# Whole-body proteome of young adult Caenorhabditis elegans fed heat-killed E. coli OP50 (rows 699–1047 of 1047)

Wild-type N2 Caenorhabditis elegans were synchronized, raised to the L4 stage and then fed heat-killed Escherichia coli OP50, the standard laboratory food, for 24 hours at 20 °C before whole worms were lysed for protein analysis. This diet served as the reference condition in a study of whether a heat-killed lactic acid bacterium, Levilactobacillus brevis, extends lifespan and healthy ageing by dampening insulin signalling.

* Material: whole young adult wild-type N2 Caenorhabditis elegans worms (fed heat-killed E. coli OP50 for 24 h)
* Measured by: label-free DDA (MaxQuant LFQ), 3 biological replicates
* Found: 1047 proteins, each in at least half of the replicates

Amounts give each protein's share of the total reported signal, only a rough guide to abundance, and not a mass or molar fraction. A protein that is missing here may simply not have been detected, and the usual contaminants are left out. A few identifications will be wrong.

| symbol | protein name | amount (ppm) |
| --- | --- | --- |
| mup-2 | Troponin T | 200 |
| tax-6 | Serine/threonine-protein phosphatase 2B catalytic subunit | 200 |
| umps-1 | Uridine 5'-monophosphate synthase | 200 |
| hsp-25 | SHSP domain-containing protein | 200 |
| acdh-9 | Isobutyryl-CoA dehydrogenase, mitochondrial | 200 |
| aagr-2 | P-type domain-containing protein | 200 |
| faxc-1 | GST N-terminal domain-containing protein | 200 |
| alx-1 | Apoptosis-linked gene 2-interacting protein X 1 | 200 |
| sod-4 | Extracellular superoxide dismutase [Cu-Zn] | 200 |
| rnr-1 | Ribonucleoside-diphosphate reductase large subunit | 200 |
| mlc-5 | Myosin-2 essential light chain | 200 |
| dhs-21 | L-xylulose reductase | 200 |
| rhi-1 | Probable rho GDP-dissociation inhibitor | 200 |
| ufd-3 | Ubiquitin fusion degradation protein 3 homolog | 200 |
| ima-3 | Importin subunit alpha-3 | 200 |
| eif-3.L | Eukaryotic translation initiation factor 3 subunit L | 190 |
| rsp-3 | Probable splicing factor, arginine/serine-rich 3 | 190 |
| imb-1 | Importin N-terminal domain-containing protein | 190 |
| spr-2 | Suppressor of presenilin-2 | 190 |
| pqn-27 | MIF4G domain-containing protein | 190 |
| cand-1 | Cullin-associated NEDD8-dissociated protein 1 | 190 |
| mlc-2 | Myosin regulatory light chain 2 | 190 |
| rpn-6.1 | Probable 26S proteasome regulatory subunit rpn-6.1 | 190 |
| ostb-1 | Dolichyl-diphosphooligosaccharide--protein glycosyltransferase 48 kDa subunit | 190 |
| eif-2alpha | Eukaryotic translation initiation factor 2 subunit 1 | 190 |
| ubc-20 | UBC core domain-containing protein | 190 |
| let-767 | Very-long-chain 3-oxooacyl-coA reductase let-767 | 190 |
| vha-2 | V-type proton ATPase 16 kDa proteolipid subunit c 3 | 190 |
| Y48A6B.3 | Putative H/ACA ribonucleoprotein complex subunit 2-like protein | 190 |
| arx-1 | Actin-related protein 3 | 190 |
| erfa-3 | Tr-type G domain-containing protein | 190 |
| larp-1 | La-related protein 1 | 190 |
| cysl-3 | Cysteine synthase 3 | 190 |
| rpt-6 | 26S proteasome regulatory subunit 8 | 190 |
| snr-4 | Probable small nuclear ribonucleoprotein Sm D2 | 190 |
| trx-2 | Probable thioredoxin-2 | 180 |
| lsm-4 | Probable U6 snRNA-associated Sm-like protein LSm4 | 180 |
| fbp-1 | Fructose-1,6-bisphosphatase isozyme 2 | 180 |
| pat-10 | EF-hand domain-containing protein | 180 |
| lec-6 | Galectin | 180 |
| pab-1 | Polyadenylate-binding protein | 180 |
| cysl-2 | Bifunctional L-3-cyanoalanine synthase/cysteine synthase | 180 |
| mvk-1 | GHMP kinase C-terminal domain-containing protein | 180 |
| drp-1 | Dynamin-1-like protein drp-1 | 180 |
| dyn-1 | Dynamin | 180 |
| CELE_Y16B4A.2 | Carboxypeptidase | 180 |
| tspo-1 | TspO/MBR family protein | 180 |
| C33A12.3 | UPF0462 protein C4orf33 homolog | 180 |
| eif-3.I | Eukaryotic translation initiation factor 3 subunit I | 180 |
| eif-3.j | Eukaryotic translation initiation factor 3 30 kDa subunit | 180 |
| fkb-5 | Peptidyl-prolyl cis-trans isomerase | 180 |
| dhgd-1 | D-2-hydroxyglutarate dehydrogenase, mitochondrial | 180 |
| C27H6.8 | MYG1 protein C27H6.8 | 180 |
| rop-1 | RNA-binding protein RO60 | 180 |
| mmcm-1 | Probable methylmalonyl-CoA mutase, mitochondrial | 170 |
| eif-6 | Eukaryotic translation initiation factor 6 | 170 |
| CELE_W06B4.2 | N-acetyl-D-glucosamine kinase | 170 |
| kin-1 | cAMP-dependent protein kinase catalytic subunit | 170 |
| gcs-1 | Glutamate--cysteine ligase | 170 |
| vha-20 | Vacuolar H ATPase | 170 |
| CELE_F36A2.7 | Cytochrome c oxidase subunit 4 | 170 |
| ragc-1 | Ras-related GTP-binding protein C | 170 |
| egl-45 | Eukaryotic translation initiation factor 3 subunit A | 170 |
| CELE_T14G8.3 | Hypoxia up-regulated protein 1 | 170 |
| fntb-1 | Protein farnesyltransferase subunit beta | 170 |
| CELE_M04F3.4 | EF-hand domain-containing protein | 170 |
| eif-3.E | Eukaryotic translation initiation factor 3 subunit E | 170 |
| cest-35.1 | Carboxylic ester hydrolase | 160 |
| ampd-1 | AMP deaminase | 160 |
| cif-1 | COP9/Signalosome and eIF3 complex-shared subunit 1 | 160 |
| acs-19 | Acetyl-coenzyme A synthetase | 160 |
| lin-53 | Probable histone-binding protein lin-53 | 160 |
| C51E3.9 | Methyltransf_11 domain-containing protein | 160 |
| haao-1 | 3-hydroxyanthranilate 3,4-dioxygenase | 160 |
| gst-13 | glutathione transferase | 160 |
| acly-2 | ATP-citrate synthase | 160 |
| gst-28 | glutathione transferase | 160 |
| nrfl-1 | Na(+)/H(+) exchange regulatory cofactor-like protein nrfl-1 | 160 |
| paic-1 | Probable multifunctional protein ADE2 | 160 |
| xpo-1 | Importin N-terminal domain-containing protein | 160 |
| lsm-8 | U6 snRNA-associated Sm-like protein LSm8 | 160 |
| cox-6b | Cytochrome oxidase c subunit VIb | 160 |
| ruvb-2 | RuvB-like 2 | 160 |
| ost-1 | SPARC | 160 |
| nol-56 | Nucleolar protein 56 | 160 |
| lars-1 | Leucine--tRNA ligase | 160 |
| C14C10.5 | Proteasome activator complex subunit 4 | 150 |
| ucr-2.2 | Peptidase M16 N-terminal domain-containing protein | 150 |
| uggt-1 | UDP-Glucose Glycoprotein glucosylTransferase | 150 |
| sec-61.G | Protein transport protein Sec61 subunit gamma | 150 |
| glrx-10 | Glutaredoxin-1 | 150 |
| F36G3.2 | Uncharacterized protein F36G3.2 | 150 |
| hex-1 | Beta-hexosaminidase A | 150 |
| ubc-7 | Probable ubiquitin-conjugating enzyme E2 7 | 150 |
| dnj-13 | DnaJ homolog subfamily B member 13 | 150 |
| mek-1 | Dual specificity mitogen-activated protein kinase kinase mek-1 | 150 |
| CELE_F53F1.2 | NADP-dependent oxidoreductase domain-containing protein | 150 |
| sec-61 |  | 150 |
| asp-13 | Peptidase A1 domain-containing protein | 150 |
| rml-5 | NAD(P)-binding domain-containing protein | 150 |
| gyg-2 | glycogenin glucosyltransferase | 140 |
| CELE_Y55F3AM.13 | FH2 domain-containing protein | 140 |
| uba-2 | SUMO-activating enzyme subunit uba-2 | 140 |
| unc-116 | Kinesin heavy chain | 140 |
| glod-4 | Glyoxalase 1 | 140 |
| rho-1 | Ras-like GTP-binding protein rhoA | 140 |
| sdha-1 | Succinate dehydrogenase [ubiquinone] flavoprotein subunit, mitochondrial | 140 |
| dhc-1 | Dynein heavy chain, cytoplasmic | 140 |
| atg-18 | Autophagy-related protein 18 | 140 |
| fah-1 | Fumarylacetoacetase | 140 |
| let-630 | Small ribosomal subunit protein mS39 | 140 |
| C05D11.1 | Uncharacterized protein C05D11.1 | 140 |
| nud-1 | Nuclear migration protein nudC | 140 |
| CELE_Y32F6A.5 | Retinoid-inducible serine carboxypeptidase | 140 |
| ncbp-1 | Nuclear cap-binding protein subunit 1 | 140 |
| heh-1 | Putative protein heh-1 | 130 |
| sec-24.1 | Protein transport protein Sec24C | 130 |
| ckb-1 | Choline kinase B1 | 130 |
| bcat-1 | Branched-chain-amino-acid aminotransferase, cytosolic | 130 |
| eif-3.C | Eukaryotic translation initiation factor 3 subunit C | 130 |
| ribo-1 | Dolichyl-diphosphooligosaccharide--protein glycosyltransferase subunit 1 | 130 |
| sucg-1 | Succinate--CoA ligase [GDP-forming] subunit beta, mitochondrial | 130 |
| CELE_VF13D12L.3 | Malate dehydrogenase | 130 |
| CELE_F17C8.9 | Aspartate dehydrogenase domain-containing protein | 130 |
| ran-3 | Regulator of chromosome condensation | 130 |
| CELE_T04A11.1 | Phenazine biosynthesis-like domain-containing protein | 130 |
| ben-1 | Tubulin beta chain | 130 |
| cah-4 | Alpha-carbonic anhydrase domain-containing protein | 130 |
| kin-19 | Casein kinase I isoform alpha | 130 |
| cpn-1 | CPN-1 | 130 |
| let-754 | Adenylate kinase | 130 |
| alg-1 | Protein argonaute | 130 |
| nep-17 | Peptidase_M13_N domain-containing protein | 130 |
| apb-1 | AP complex subunit beta | 130 |
| tep-1 | TEP1-F | 130 |
| gst-20 | glutathione transferase | 130 |
| CELE_Y53G8AR.9 | C3H1-type domain-containing protein | 130 |
| CELE_T10H10.2 | Sulfhydryl oxidase | 130 |
| CELE_F42A10.6 | MD-2-related lipid-recognition domain-containing protein | 130 |
| pgm-1 | phosphoglucomutase (alpha-D-glucose-1,6-bisphosphate-dependent) | 120 |
| dpf-4 | Peptidase S9 prolyl oligopeptidase catalytic domain-containing protein | 120 |
| vps-13a | Vacuolar protein sorting-associated protein 13 | 120 |
| emb-8 | NADPH--cytochrome P450 reductase | 120 |
| srap-1 | Apple domain-containing protein | 120 |
| acdh-7 | Medium-chain specific acyl-CoA dehydrogenase, mitochondrial | 120 |
| adsl-1 | Adenylosuccinate lyase | 120 |
| inos-1 | Inositol-3-phosphate synthase | 120 |
| eif-3.K | Eukaryotic translation initiation factor 3 subunit K | 120 |
| C32E8.9 | Ethylmalonyl-CoA decarboxylase | 120 |
| unc-25 | Glutamate decarboxylase 1 | 120 |
| dut-1 | dUTP diphosphatase | 120 |
| gck-3 | Germinal center kinase 3 | 120 |
| pgm-3 | Phosphoacetylglucosamine mutase | 120 |
| cct-2 | T-complex protein 1 subunit beta | 120 |
| CELE_T28D6.6 | Developmentally-regulated GTP-binding protein 1 | 120 |
| cec-1 | Chromo domain-containing protein cec-1 | 120 |
| gfat-2 | glutamine--fructose-6-phosphate transaminase (isomerizing) | 120 |
| cra-1 | N-terminal acetyltransferase B complex subunit NAA25 homolog | 120 |
| ubxn-3 | UBX domain-containing protein 3 | 120 |
| guk-1 | guanylate kinase | 120 |
| C34C12.8 | GrpE protein homolog, mitochondrial | 120 |
| tli-1 | CUE domain-containing protein | 110 |
| B0395.3 | Choline/carnitine acyltransferase domain-containing protein | 110 |
| dbn-1 | DreBriN 1/DreBriN-like (Where Drebrin is from Developmentally REgulated BRaIN protein) family homolog | 110 |
| tin-13 | Mitochondrial import inner membrane translocase subunit tim-13 | 110 |
| ctps-1 | CTP synthase | 110 |
| CELE_F42A10.5 | Protein CDV3 homolog | 110 |
| decr-1.1 | Uncharacterized oxidoreductase F53C11.3 | 110 |
| cfim-1 | Cleavage and polyadenylation specificity factor subunit 5 | 110 |
| eif-3.B | Eukaryotic translation initiation factor 3 subunit B | 110 |
| dnj-12 | DNaJ domain (Prokaryotic heat shock protein) | 110 |
| CELE_F53F1.3 | NADP-dependent oxidoreductase domain-containing protein | 110 |
| rab-7 | Ras-related protein Rab-7a | 110 |
| clpf-1 | Protein clpf-1 | 110 |
| eif-1.a | Eukaryotic translation initiation factor 4C | 110 |
| C29F7.3 | UMP-CMP kinase 1 | 110 |
| rpa-1 | Probable replication factor A 73 kDa subunit | 110 |
| abce-1 | ABC transporter, class E | 110 |
| hsp-75 | Histidine kinase/HSP90-like ATPase domain-containing protein | 110 |
| hars-1 | Histidine--tRNA ligase | 110 |
| kola-5 | EGF-like domain-containing protein | 110 |
| ppk-2 | 1-phosphatidylinositol-5-phosphate 4-kinase | 110 |
| C28H8.3 | Uncharacterized helicase C28H8.3 | 110 |
| rnr-2 | Ribonucleoside-diphosphate reductase small chain | 110 |
| cht-1 | Probable endochitinase | 110 |
| ebp-1 | Microtubule End Binding Protein | 110 |
| arx-4 | Probable actin-related protein 2/3 complex subunit 2 | 110 |
| tba-4 | Tubulin alpha chain | 100 |
| dnj-19 | DNaJ domain (Prokaryotic heat shock protein) | 100 |
| sdz-24 | OB domain-containing protein | 100 |
| CELE_T02H6.11 | Cytochrome b-c1 complex subunit 7 | 100 |
| mrps-10 | Small ribosomal subunit protein uS10m | 100 |
| dao-3 | C-1-tetrahydrofolate synthase, cytoplasmic | 100 |
| acds-10 | Acyl-CoA dehydrogenase family member 11 | 100 |
| acdh-12 | Very long-chain specific acyl-CoA dehydrogenase, mitochondrial | 100 |
| teg-4 | Splicing factor 3B subunit 3 | 100 |
| gst-39 | glutathione transferase | 100 |
| dpy-11 | Thioredoxin-related transmembrane protein 1 | 100 |
| C01B10.3 | Endonuclease/exonuclease/phosphatase family protein | 100 |
| CELE_F52B5.2 | Protein kinase domain-containing protein | 100 |
| hrpu-2 | RRM domain-containing protein | 100 |
| egl-30 | Guanine nucleotide-binding protein subunit alpha | 100 |
| dnc-2 | Probable dynactin subunit 2 | 100 |
| asp-12 | Peptidase A1 domain-containing protein | 99 |
| immt-1 | MICOS complex subunit MIC60-1 | 99 |
| lin-28 | Protein lin-28 | 98 |
| unc-18 | Acetylcholine regulator unc-18 | 98 |
| asfl-1 | Probable histone chaperone asf-1-like protein | 96 |
| klo-1 | Glycoside hydrolase family 1 protein | 95 |
| C01B10.11 | DUF7596 domain-containing protein | 95 |
| spds-1 | PABS domain-containing protein | 95 |
| ule-2 | Uterine Lumin Expressed/locailized | 95 |
| tag-72 | mRNA cap guanine-N(7) methyltransferase | 94 |
| CELE_R02C2.7 | DUF4440 domain-containing protein | 94 |
| cah-6 | Carbonic anhydrase | 94 |
| fnta-1 | Protein farnesyltransferase/geranylgeranyltransferase type-1 subunit alpha | 94 |
| agl-1 | Glycogen debranching enzyme | 94 |
| sart-3 | Spliceosome associated factor 3, U4/U6 recycling protein | 93 |
| ccar-1 | SAP domain-containing ribonucleoprotein | 91 |
| snrp-200 | U5 small nuclear ribonucleoprotein 200 kDa helicase | 91 |
| CELE_T04A8.7 | 1,4-alpha-glucan branching enzyme | 91 |
| pyr-1 | Multifunctional protein pyr-1 | 91 |
| F58H1.3 | Enolase-phosphatase E1 | 90 |
| gst-42 | Probable maleylacetoacetate isomerase | 88 |
| C43E11.9 | 60S ribosome subunit biogenesis protein NIP7 homolog | 87 |
| lgmn-1 | legumain | 87 |
| hsr-9 | Protein hsr-9 | 87 |
| yrs-2 | Tyrosine--tRNA ligase | 86 |
| ppw-2 | Piwi-like protein | 86 |
| skr-7 | Skp1-related protein | 85 |
| dpf-3 | Dipeptidyl Peptidase Four (IV) family | 84 |
| nspg-13 | DUF19 domain-containing protein | 84 |
| acs-4 | long-chain-fatty-acid--CoA ligase | 84 |
| npp-13 | Nuclear pore protein | 83 |
| pph-5 | Serine/threonine-protein phosphatase 5 | 82 |
| hsp-4 | Endoplasmic reticulum chaperone BiP homolog | 82 |
| lec-4 | Galectin | 82 |
| hpo-29 | N-alpha-acetyltransferase 16, NatA auxiliary subunit | 81 |
| asb-1 | ATP synthase F(0) complex subunit B1, mitochondrial | 81 |
| C01G6.3 | Lipoprotein | 81 |
| sqv-4 | UDP-glucose 6-dehydrogenase | 81 |
| gspd-1 | Glucose-6-phosphate 1-dehydrogenase | 80 |
| Y52B11A.8 | Phospholipase A2-like protein Y52B11A.8 | 79 |
| CELE_F42C5.9 | PH domain-containing protein | 79 |
| unc-45 | UNC-45 | 79 |
| T20B12.7 | Anamorsin homolog | 79 |
| ttr-59 | Transthyretin-like family protein | 78 |
| imp-2 | Intramembrane protease 2 | 77 |
| CELE_F17A9.4 | NADH:flavin oxidoreductase/NADH oxidase N-terminal domain-containing protein | 77 |
| CELE_Y116A8C.27 | DUF3800 domain-containing protein | 77 |
| C08B6.8 | Probable oligoribonuclease | 76 |
| rpn-10 | 26S proteasome non-ATPase regulatory subunit 4 | 76 |
| mec-7 | Tubulin beta-1 chain | 76 |
| D2023.4 | Thialysine N-epsilon-acetyltransferase | 76 |
| csn-5 | COP9 signalosome complex subunit 5 | 76 |
| nmy-1 | Myosin-11 | 75 |
| alh-13 | Probable delta-1-pyrroline-5-carboxylate synthase | 74 |
| CELE_K11D12.13 | BPTI/Kunitz inhibitor domain-containing protein | 74 |
| ufd-1 | Ubiquitin fusion degradation protein 1 homolog | 74 |
| CELE_T24A6.20 | YitH/HolE acetyltransferase (GNAT) domain-containing protein | 73 |
| sym-1 | Leucine-rich repeat-containing protein let-4 | 72 |
| unc-27 | Troponin I 2 | 72 |
| pptr-2 | Serine/threonine protein phosphatase 2A regulatory subunit | 70 |
| dur-1 | Dauer Up-Regulated | 70 |
| ttr-35 | Transthyretin-like family protein | 70 |
| cnx-1 | Calnexin | 69 |
| ifa-1 | Intermediate filament protein ifa-1 | 68 |
| tin-44 | Probable mitochondrial import inner membrane translocase subunit tin-44 | 68 |
| atg-4.1 | Cysteine protease atg-4.1 | 67 |
| mog-2 | Probable U2 small nuclear ribonucleoprotein A' | 67 |
| sto-1 | Stomatin-1 | 67 |
| sdhb-1 | Succinate dehydrogenase [ubiquinone] iron-sulfur subunit, mitochondrial | 66 |
| ubc-12 | NEDD8-conjugating enzyme ubc-12 | 66 |
| pod-2 | Acetyl-CoA carboxylase | 66 |
| C56A3.5 | Leucine-rich repeat-containing protein | 65 |
| eel-1 | HECT-type E3 ubiquitin transferase | 65 |
| nsf-1 | Vesicle-fusing ATPase | 64 |
| CELE_M05D6.2 | T-complex protein 11-like protein 1 | 64 |
| rpa-2 | Replication protein A C-terminal domain-containing protein | 63 |
| CELE_R04B5.5 | Sorbitol dehydrogenase | 63 |
| rab-5 | small monomeric GTPase | 62 |
| csn-3 | COP9 signalosome complex subunit 3 | 62 |
| alg-2 | Protein argonaute | 62 |
| C05D11.5 | Putative hydroxypyruvate isomerase | 62 |
| mbug-1 | CUB-like domain-containing protein | 62 |
| CELE_T20B3.1 | Choline/carnitine acyltransferase domain-containing protein | 61 |
| ndua-8 | NADH dehydrogenase [ubiquinone] 1 alpha subcomplex subunit 8 | 61 |
| arl-8 | ADP-ribosylation factor-like protein 8B | 60 |
| CELE_F31D4.2 | Sugar phosphate phosphatase | 59 |
| T16G12.1 | Putative aminopeptidase-2 | 59 |
| pdxk-1 | Putative pyridoxal kinase | 58 |
| bag-1 | BAG family molecular chaperone regulator 1 | 58 |
| ndua-13 | NADH dehydrogenase [ubiquinone] 1 alpha subcomplex subunit 13 | 58 |
| srpa-72 | Signal recognition particle subunit SRP72 | 57 |
| wago-4 | Argonaute protein wago-4 | 57 |
| psme-3 | Proteasome activator complex subunit 3 | 56 |
| tyms-1 | Thymidylate synthase | 56 |
| moma-1 | MICOS complex subunit MIC27 | 55 |
| cul-2 | Cullin-2 | 55 |
| cul-1 | Cullin-1 | 55 |
| rskn-2 | Putative ribosomal protein S6 kinase alpha-2 | 55 |
| ran-2 | Ran GTPase-activating protein 2 | 54 |
| swsn-1 | SANT domain-containing protein | 54 |
| CELE_F43C9.2 | EF-hand domain-containing protein | 51 |
| fbxa-65 | F-box domain-containing protein | 51 |
| aman-1 | Alpha-mannosidase | 51 |
| nft-1 | Nitrilase and fragile histidine triad fusion protein NitFhit | 51 |
| C14H10.3 | Pyridoxal-dependent decarboxylase domain-containing protein 1 | 50 |
| cpr-4 | Cathepsin B-like cysteine proteinase 4 | 50 |
| otub-1 | Ubiquitin thioesterase otubain-like | 49 |
| clec-88 | C-type lectin domain-containing protein 88 | 49 |
| cex-1 | Calexcitin-1 | 48 |
| nspg-10 | Secreted protein | 48 |
| mtr-4 | mRNA transport homolog 4 | 47 |
| fkb-4 | Peptidyl-prolyl cis-trans isomerase | 47 |
| natb-1 | N-alpha-acetyltransferase 20 | 46 |
| wago-1 | Argonaute protein wago-1 | 46 |
| F57B9.1 | Putative pyridoxamine 5'-phosphate oxidase | 45 |
| rsd-3 | ENTH domain-containing protein | 44 |
| npp-15 | Nuclear pore complex protein 15 | 44 |
| CELE_F53F1.6 | Protein containing ALS2cr12 (ALS2CR12) signature | 43 |
| gbf-1 | Golgi-specific brefeldin A-resistance guanine nucleotide exchange factor 1 homolog | 42 |
| csn-1 | COP9 signalosome complex subunit 1 | 42 |
| acdh-11 | Acyl-CoA dehydrogenase family member 11 | 42 |
| acs-14 | 4-coumarate--CoA ligase | 42 |
| ctg-1 | Protein ctg-1 | 40 |
| rnst-2 | Ribonuclease T2 protein rnst-2 | 40 |
| ufd-2 | Ubiquitin conjugation factor E4 ufd-2 | 39 |
| CELE_Y71H2AM.20 | Serine/threonine-protein phosphatase 2A activator | 38 |
| ckc-1 | ethanolamine kinase | 37 |
| let-805 | Fibronectin type-III domain-containing protein | 37 |
| egl-21 | Carboxypeptidase E | 36 |
| C50F4.16 | Uridine diphosphate glucose pyrophosphatase NUDT14 | 35 |
| CELE_T26E3.4 | RWD domain-containing protein | 35 |
| pph-4.1 | Serine/threonine-protein phosphatase 4 catalytic subunit 1 | 35 |
| CELE_F41G3.6 | DUF2013 domain-containing protein | 34 |
| unc-57 | Endophilin-A homolog | 34 |
| CELE_T10B5.3 | Small-subunit processome Utp12 domain-containing protein | 33 |
| CELE_Y38E10A.22 | CID domain-containing protein | 32 |
| gcp-2.1 | Glutamate carboxypeptidase 2 homolog | 32 |
| CELE_ZK1055.7 | Protein F37C4.5 | 32 |
| nid-1 | Nidogen | 31 |
| CELE_T24H7.2 | Hypoxia up-regulated protein 1 | 29 |
| ddo-3 | D-aspartate oxidase 3 | 26 |
| rrsr-1 | Ribosome biogenesis regulatory protein homolog | 24 |
| vps-35 | Vacuolar protein sorting-associated protein 35 | 23 |
| dhs-28 | SCP2 domain-containing protein | 23 |
| CELE_Y69A2AR.16 | Exportin-4 | 20 |
| vacl-14 | Protein VAC14 homolog | 17 |